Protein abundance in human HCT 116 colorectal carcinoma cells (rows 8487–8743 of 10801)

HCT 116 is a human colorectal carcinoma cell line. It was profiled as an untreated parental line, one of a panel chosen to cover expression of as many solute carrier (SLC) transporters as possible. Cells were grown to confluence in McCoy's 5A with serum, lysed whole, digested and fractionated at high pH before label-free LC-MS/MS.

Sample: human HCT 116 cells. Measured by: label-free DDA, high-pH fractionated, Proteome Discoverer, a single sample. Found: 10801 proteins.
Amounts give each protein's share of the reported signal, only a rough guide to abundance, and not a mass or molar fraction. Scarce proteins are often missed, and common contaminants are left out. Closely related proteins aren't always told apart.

| gene | protein | amount (ppm) |
| --- | --- | --- |
| MEIOC | Meiosis-specific coiled-coil domain-containing protein MEIOC | 1.4 |
| PRICKLE2 | Prickle-like protein 2 | 1.4 |
| TRIM9 | E3 ubiquitin-protein ligase TRIM9 | 1.4 |
| ECM1 | Extracellular matrix protein 1 | 1.4 |
| ZFP64 | Zinc finger protein 64 | 1.4 |
| ZBTB3 | Zinc finger and BTB domain-containing protein 3 | 1.4 |
| PIK3R3 | Phosphatidylinositol 3-kinase regulatory subunit gamma | 1.4 |
| ARHGEF4 | Rho guanine nucleotide exchange factor 4 | 1.4 |
| CABLES1 | CDK5 and ABL1 enzyme substrate 1 | 1.4 |
| TRIM46 | Tripartite motif-containing protein 46 | 1.4 |
| PTPN4 | Tyrosine-protein phosphatase non-receptor type 4 | 1.4 |
| PPP2R2D | Serine/threonine-protein phosphatase 2A 55 kDa regulatory subunit B delta isoform | 1.4 |
| SPRTN | DNA-dependent metalloprotease SPRTN | 1.4 |
| SPRED1 | Sprouty-related, EVH1 domain-containing protein 1 | 1.4 |
| ZNF823 | Zinc finger protein 823 | 1.4 |
| PLEKHA8 | Pleckstrin homology domain-containing family A member 8 | 1.4 |
| IFT20 | Intraflagellar transport protein 20 homolog | 1.4 |
| STK16 | Serine/threonine-protein kinase 16 | 1.4 |
| AZI2 | 5-azacytidine-induced protein 2 | 1.4 |
| NUDT22 | Uridine diphosphate glucose pyrophosphatase NUDT22 | 1.4 |
| KIZ | Centrosomal protein kizuna | 1.4 |
| DCAF5 | DDB1- and CUL4-associated factor 5 | 1.4 |
| FBXL14 | F-box/LRR-repeat protein 14 | 1.4 |
| BICDL2 | BICD family-like cargo adapter 2 | 1.4 |
| PTGES | Prostaglandin E synthase | 1.4 |
| SERPINA5 | Plasma serine protease inhibitor | 1.4 |
| BGN | Biglycan | 1.4 |
| UBE2L6 | Ubiquitin/ISG15-conjugating enzyme E2 L6 | 1.4 |
| CLK4 | Dual specificity protein kinase CLK4 | 1.4 |
| E2F8 | Transcription factor E2F8 | 1.4 |
| PLAT | Tissue-type plasminogen activator | 1.4 |
| MFSD5 | Molybdate-anion transporter | 1.4 |
| TMEM59 | Transmembrane protein 59 | 1.4 |
| BRI3 | Membrane protein BRI3 | 1.4 |
| ACTA1 | Actin, alpha skeletal muscle | 1.4 |
| G6PC3 | Glucose-6-phosphatase 3 | 1.4 |
| SLX4IP | Protein SLX4IP | 1.4 |
| ZNF286B | Putative zinc finger protein 286B | 1.3 |
| CYREN | Cell cycle regulator of non-homologous end joining | 1.3 |
| PAQR4 | Progestin and adipoQ receptor family member 4 | 1.3 |
| ENOX2 | Ecto-NOX disulfide-thiol exchanger 2 | 1.3 |
| SLC5A1 | Sodium/glucose cotransporter 1 | 1.3 |
| BMP7 | Bone morphogenetic protein 7 | 1.3 |
| JOSD2 | Josephin-2 | 1.3 |
| ABLIM3 | Actin-binding LIM protein 3 | 1.3 |
| SLC25A44 | Solute carrier family 25 member 44 | 1.3 |
| TMC6 | Transmembrane channel-like protein 6 | 1.3 |
| CCSER2 | Serine-rich coiled-coil domain-containing protein 2 | 1.3 |
| ZBTB41 | Zinc finger and BTB domain-containing protein 41 | 1.3 |
| CILP2 | Cartilage intermediate layer protein 2 | 1.3 |
| FASTK | Fas-activated serine/threonine kinase | 1.3 |
| GLCCI1 | Glucocorticoid-induced transcript 1 protein | 1.3 |
| TLR3 | Toll-like receptor 3 | 1.3 |
| CCN3 | CCN family member 3 | 1.3 |
| PEX11A | Peroxisomal membrane protein 11A | 1.3 |
| SLC43A1 | Large neutral amino acids transporter small subunit 3 | 1.3 |
| PDZK1 | Na(+)/H(+) exchange regulatory cofactor NHE-RF3 | 1.3 |
| LRIG2 | Leucine-rich repeats and immunoglobulin-like domains protein 2 | 1.3 |
| CT55 | Cancer/testis antigen 55 | 1.3 |
| R3HDM4 | R3H domain-containing protein 4 | 1.3 |
| TRIM71 | E3 ubiquitin-protein ligase TRIM71 | 1.3 |
| ZFP90 | Zinc finger protein 90 homolog | 1.3 |
| KLF3 | Krueppel-like factor 3 | 1.3 |
| RASGRP2 | RAS guanyl-releasing protein 2 | 1.3 |
| MMP3 | Stromelysin-1 | 1.3 |
| ABCC6 | ATP-binding cassette sub-family C member 6 | 1.3 |
| ADPRM | Manganese-dependent ADP-ribose/CDP-alcohol diphosphatase | 1.3 |
| ST3GAL1 | CMP-N-acetylneuraminate-beta-galactosamide-alpha-2,3-sialyltransferase 1 | 1.3 |
| ANKS3 | Ankyrin repeat and SAM domain-containing protein 3 | 1.3 |
| LZTS3 | Leucine zipper putative tumor suppressor 3 | 1.3 |
| DUSP1 | Dual specificity protein phosphatase 1 | 1.3 |
| PAGE1 | P antigen family member 1 | 1.3 |
| ZNF746 | Zinc finger protein 746 | 1.3 |
| UMAD1 | UBAP1-MVB12-associated (UMA)-domain containing protein 1 | 1.3 |
| FIGN | Fidgetin | 1.3 |
| EPHX4 | Epoxide hydrolase 4 | 1.3 |
| ZNF385B | Zinc finger protein 385B | 1.3 |
| ZNF510 | Zinc finger protein 510 | 1.3 |
| POMT1 | Protein O-mannosyl-transferase 1 | 1.3 |
| ACCS | 1-aminocyclopropane-1-carboxylate synthase-like protein 1 | 1.3 |
| SMOX | Spermine oxidase | 1.3 |
| KLF10 | Krueppel-like factor 10 | 1.3 |
| HLA-DRA | HLA class II histocompatibility antigen, DR alpha chain | 1.3 |
| PRKD1 | Serine/threonine-protein kinase D1 | 1.3 |
| GPRC5B | G-protein coupled receptor family C group 5 member B | 1.3 |
| EIF5A2 | Eukaryotic translation initiation factor 5A-2 | 1.3 |
| CYP4F12 | Cytochrome P450 4F12 | 1.3 |
| E2F1 | Transcription factor E2F1 | 1.3 |
| MIIP | Migration and invasion-inhibitory protein | 1.3 |
| YAF2 | YY1-associated factor 2 | 1.3 |
| ERCC8 | DNA excision repair protein ERCC-8 | 1.3 |
| TNFRSF1A | Tumor necrosis factor receptor superfamily member 1A | 1.3 |
| UBXN10 | UBX domain-containing protein 10 | 1.3 |
| ZBTB39 | Zinc finger and BTB domain-containing protein 39 | 1.3 |
| ARHGAP22 | Rho GTPase-activating protein 22 | 1.3 |
| APH1A | Gamma-secretase subunit APH-1A | 1.3 |
| KANK4 | KN motif and ankyrin repeat domain-containing protein 4 | 1.3 |
| VMP1 | Vacuole membrane protein 1 | 1.3 |
| PLD6 | Mitochondrial cardiolipin hydrolase | 1.3 |
| BORA | Protein aurora borealis | 1.3 |
| CDK11A | Cyclin-dependent kinase 11A | 1.3 |
| CDIN1 | CDAN1-interacting nuclease 1 | 1.3 |
| KLHL5 | Kelch-like protein 5 | 1.3 |
| MEGF9 | Multiple epidermal growth factor-like domains protein 9 | 1.3 |
| MAPK8IP3 | C-Jun-amino-terminal kinase-interacting protein 3 | 1.3 |
| ANKS6 | Ankyrin repeat and SAM domain-containing protein 6 | 1.3 |
| CEP128 | Centrosomal protein of 128 kDa | 1.3 |
| CENPA | Histone H3-like centromeric protein A | 1.3 |
| FMN1 | Formin-1 | 1.3 |
| PRR5L | Proline-rich protein 5-like | 1.3 |
| ZSWIM9 | Uncharacterized protein ZSWIM9 | 1.3 |
| NRBP2 | Nuclear receptor-binding protein 2 | 1.3 |
| PTPRM | Receptor-type tyrosine-protein phosphatase mu | 1.3 |
| ARSA | Arylsulfatase A | 1.3 |
| ZFYVE28 | Lateral signaling target protein 2 homolog | 1.3 |
| EP400P1 | Putative EP400-like protein | 1.3 |
| SUGCT | Succinyl-CoA:glutarate CoA-transferase | 1.3 |
| VILL | Villin-like protein | 1.3 |
| CREG1 | Protein CREG1 | 1.3 |
| GINM1 | Glycoprotein integral membrane protein 1 | 1.3 |
| ZER1 | Protein zer-1 homolog | 1.3 |
| LRRC58 | Leucine-rich repeat-containing protein 58 | 1.3 |
| PLEKHJ1 | Pleckstrin homology domain-containing family J member 1 | 1.3 |
| TIMM10B | Mitochondrial import inner membrane translocase subunit Tim10 B | 1.2 |
| MIGA2 | Mitoguardin 2 | 1.2 |
| STMN3 | Stathmin-3 | 1.2 |
| SLC35F5 | Solute carrier family 35 member F5 | 1.2 |
| TPCN1 | Two pore channel protein 1 | 1.2 |
| FBXL3 | F-box/LRR-repeat protein 3 | 1.2 |
| PRKX | cAMP-dependent protein kinase catalytic subunit PRKX | 1.2 |
| CSF2RA | Granulocyte-macrophage colony-stimulating factor receptor subunit alpha | 1.2 |
| RHBDF1 | Inactive rhomboid protein 1 | 1.2 |
| KLHL13 | Kelch-like protein 13 | 1.2 |
| PDE8B | High affinity cAMP-specific and IBMX-insensitive 3',5'-cyclic phosphodiesterase 8B | 1.2 |
| SH3BP5 | SH3 domain-binding protein 5 | 1.2 |
| TNFAIP3 | Tumor necrosis factor alpha-induced protein 3 | 1.2 |
| MAGEC2 | Melanoma-associated antigen C2 | 1.2 |
| ZFP30 | Zinc finger protein 30 homolog | 1.2 |
| ANKRD12 | Ankyrin repeat domain-containing protein 12 | 1.2 |
| ARHGAP6 | Rho GTPase-activating protein 6 | 1.2 |
| VSIG10 | V-set and immunoglobulin domain-containing protein 10 | 1.2 |
| TBC1D31 | TBC1 domain family member 31 | 1.2 |
| MYRIP | Rab effector MyRIP | 1.2 |
| UBTD1 | Ubiquitin domain-containing protein 1 | 1.2 |
| IL13RA1 | Interleukin-13 receptor subunit alpha-1 | 1.2 |
| FBXL17 | F-box/LRR-repeat protein 17 | 1.2 |
| TGFA | Protransforming growth factor alpha | 1.2 |
| TPST1 | Protein-tyrosine sulfotransferase 1 | 1.2 |
| PGBD5 | PiggyBac transposable element-derived protein 5 | 1.2 |
| DXO | Decapping and exoribonuclease protein | 1.2 |
| EZH1 | Histone-lysine N-methyltransferase EZH1 | 1.2 |
| YIPF1 | Protein YIPF1 | 1.2 |
| AGR3 | Anterior gradient protein 3 | 1.2 |
| ROBO2 | Roundabout homolog 2 | 1.2 |
| BICDL1 | BICD family-like cargo adapter 1 | 1.2 |
| ZDHHC8 | Palmitoyltransferase ZDHHC8 | 1.2 |
| MANBAL | Protein MANBAL | 1.2 |
| TGFBR3 | Transforming growth factor beta receptor type 3 | 1.2 |
| POLR2K | DNA-directed RNA polymerases I, II, and III subunit RPABC4 | 1.2 |
| PLEKHA4 | Pleckstrin homology domain-containing family A member 4 | 1.2 |
| POTEI | POTE ankyrin domain family member I | 1.2 |
| CHST6 | Carbohydrate sulfotransferase 6 | 1.2 |
| BIRC7 | Baculoviral IAP repeat-containing protein 7 | 1.2 |
| TNFSF9 | Tumor necrosis factor ligand superfamily member 9 | 1.2 |
| GNAO1 | Guanine nucleotide-binding protein G(o) subunit alpha | 1.2 |
| IFT80 | Intraflagellar transport protein 80 homolog | 1.2 |
| BNIP3 | BCL2/adenovirus E1B 19 kDa protein-interacting protein 3 | 1.2 |
| CREB3L2 | Cyclic AMP-responsive element-binding protein 3-like protein 2 | 1.2 |
| HGSNAT | Heparan-alpha-glucosaminide N-acetyltransferase | 1.2 |
| CES1 | Liver carboxylesterase 1 | 1.2 |
| PLEKHN1 | Pleckstrin homology domain-containing family N member 1 | 1.2 |
| ZDHHC2 | Palmitoyltransferase ZDHHC2 | 1.2 |
| TUBD1 | Tubulin delta chain | 1.2 |
| OGG1 | N-glycosylase/DNA lyase | 1.2 |
| TMEM50B | Transmembrane protein 50B | 1.2 |
| FZD5 | Frizzled-5 | 1.2 |
| CEBPZOS | Protein CEBPZOS | 1.2 |
| SMAD7 | Mothers against decapentaplegic homolog 7 | 1.2 |
| RAB19 | Ras-related protein Rab-19 | 1.2 |
| ZNF513 | Zinc finger protein 513 | 1.2 |
| TSKU | Tsukushi | 1.2 |
| LRRC14 | Leucine-rich repeat-containing protein 14 | 1.2 |
| ARSD | Arylsulfatase D | 1.2 |
| B4GALNT3 | Beta-1,4-N-acetylgalactosaminyltransferase 3 | 1.2 |
| TC2N | Tandem C2 domains nuclear protein | 1.2 |
| ASB7 | Ankyrin repeat and SOCS box protein 7 | 1.2 |
| SULT1B1 | Sulfotransferase 1B1 | 1.2 |
| TET3 | Methylcytosine dioxygenase TET3 | 1.2 |
| MAF1 | Repressor of RNA polymerase III transcription MAF1 homolog | 1.2 |
| GASK1B | Golgi-associated kinase 1B | 1.2 |
| YY1AP1 | YY1-associated protein 1 | 1.2 |
| SMAD9 | Mothers against decapentaplegic homolog 9 | 1.2 |
| ATP8B1 | Phospholipid-transporting ATPase IC | 1.2 |
| FBXW4 | F-box/WD repeat-containing protein 4 | 1.2 |
| DUSP22 | Dual specificity protein phosphatase 22 | 1.2 |
| KLHL9 | Kelch-like protein 9 | 1.2 |
| ANTXR2 | Anthrax toxin receptor 2 | 1.2 |
| ZNF358 | Zinc finger protein 358 | 1.2 |
| SPRY2 | Protein sprouty homolog 2 | 1.2 |
| RFNG | Beta-1,3-N-acetylglucosaminyltransferase radical fringe | 1.2 |
| COA5 | Cytochrome c oxidase assembly factor 5 | 1.2 |
| MERTK | Tyrosine-protein kinase Mer | 1.2 |
| BTBD9 | BTB/POZ domain-containing protein 9 | 1.2 |
| LAMA3 | Laminin subunit alpha-3 | 1.2 |
| AMIGO2 | Amphoterin-induced protein 2 | 1.2 |
| B9D1 | B9 domain-containing protein 1 | 1.2 |
| SLC11A2 | Natural resistance-associated macrophage protein 2 | 1.2 |
| MFSD14B | Hippocampus abundant transcript-like protein 1 | 1.2 |
| BOK | Bcl-2-related ovarian killer protein | 1.2 |
| TTLL5 | Tubulin polyglutamylase TTLL5 | 1.2 |
| MVB12B | Multivesicular body subunit 12B | 1.2 |
| ZBTB18 | Zinc finger and BTB domain-containing protein 18 | 1.1 |
| ZBTB44 | Zinc finger and BTB domain-containing protein 44 | 1.1 |
| RNPEPL1 | Aminopeptidase RNPEPL1 | 1.1 |
| UBE2D2 | Ubiquitin-conjugating enzyme E2 D2 | 1.1 |
| RCOR2 | REST corepressor 2 | 1.1 |
| FAM219A | Protein FAM219A | 1.1 |
| SFR1 | Swi5-dependent recombination DNA repair protein 1 homolog | 1.1 |
| JMJD7 | Bifunctional peptidase and (3S)-lysyl hydroxylase JMJD7 | 1.1 |
| SENP8 | Sentrin-specific protease 8 | 1.1 |
| HRH1 | Histamine H1 receptor | 1.1 |
| PRKCH | Protein kinase C eta type | 1.1 |
| BCDIN3D | RNA 5'-monophosphate methyltransferase | 1.1 |
| ZNF263 | Zinc finger protein 263 | 1.1 |
| STX11 | Syntaxin-11 | 1.1 |
| DUSP5 | Dual specificity protein phosphatase 5 | 1.1 |
| TICAM1 | TIR domain-containing adapter molecule 1 | 1.1 |
| DPAGT1 | UDP-N-acetylglucosamine--dolichyl-phosphate N-acetylglucosaminephosphotransferase | 1.1 |
| RAMAC | RNA guanine-N7 methyltransferase activating subunit | 1.1 |
| FBLN7 | Fibulin-7 | 1.1 |
| CTSS | Cathepsin S | 1.1 |
| FBP1 | Fructose-1,6-bisphosphatase 1 | 1.1 |
| ABLIM2 | Actin-binding LIM protein 2 | 1.1 |
| XYLT1 | Xylosyltransferase 1 | 1.1 |
| FGD1 | FYVE, RhoGEF and PH domain-containing protein 1 | 1.1 |
| ABTB2 | Ankyrin repeat and BTB/POZ domain-containing protein 2 | 1.1 |
| PCBD2 | Pterin-4-alpha-carbinolamine dehydratase 2 | 1.1 |
| TNFRSF18 | Tumor necrosis factor receptor superfamily member 18 | 1.1 |
| SYP | Synaptophysin | 1.1 |
| INAVA | Innate immunity activator protein | 1.1 |
| ETAA1 | Ewing's tumor-associated antigen 1 | 1.1 |
| TESK2 | Dual specificity testis-specific protein kinase 2 | 1.1 |
| PLPP3 | Phospholipid phosphatase 3 | 1.1 |
| PLK4 | Serine/threonine-protein kinase PLK4 | 1.1 |
| KMT5B | Histone-lysine N-methyltransferase KMT5B | 1.1 |
| GKAP1 | G kinase-anchoring protein 1 | 1.1 |
| ZNF721 | Zinc finger protein 721 | 1.1 |
| NACAD | NAC-alpha domain-containing protein 1 | 1.1 |
| DGCR2 | Integral membrane protein DGCR2/IDD | 1.1 |
| SYDE2 | Rho GTPase-activating protein SYDE2 | 1.1 |
| NXT2 | NTF2-related export protein 2 | 1.1 |
| VPS9D1 | VPS9 domain-containing protein 1 | 1.1 |
| GPR143 | G-protein coupled receptor 143 | 1.1 |
| DMRTA2 | Doublesex- and mab-3-related transcription factor A2 | 1.1 |
| SC5D | Lathosterol oxidase | 1.1 |
| WSB2 | WD repeat and SOCS box-containing protein 2 | 1.1 |
| ALPK1 | Alpha-protein kinase 1 | 1.1 |